**FCLY (Farnesylcysteine lyase), Arabidopsis thaliana**

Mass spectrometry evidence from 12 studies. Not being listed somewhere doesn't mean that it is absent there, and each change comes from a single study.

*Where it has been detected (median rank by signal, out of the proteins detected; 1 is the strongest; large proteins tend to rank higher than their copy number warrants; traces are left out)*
- root	#2800 of 6600 (5 studies, 1600 to 3400)
- mature pollen	#2300 of 3700 (1 study)
- seed	#3500 of 7800 (1 study)
- seedling	#3200 of 5400 (2 studies, 2700 to 3600)
- whole plant	#4500 of 10000 (1 study)

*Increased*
- Cvi-0 vs Col-0, imbibed seeds, monosomal fraction [seeds of Arabidopsis thaliana accession Cvi-0 vs seeds of Arabidopsis thaliana accession Col-0]: 2.1× (n=3)
- Cvi-0 vs Col-0, imbibed seeds, polysomal fraction [seeds of Arabidopsis thaliana accession Cvi-0 vs seeds of Arabidopsis thaliana accession Col-0]: 2.9× (n=3)

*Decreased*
- lincomycin vs untreated, in Col-0 [6-day-old Arabidopsis thaliana Col-0 seedlings]: 3.9× (n=3)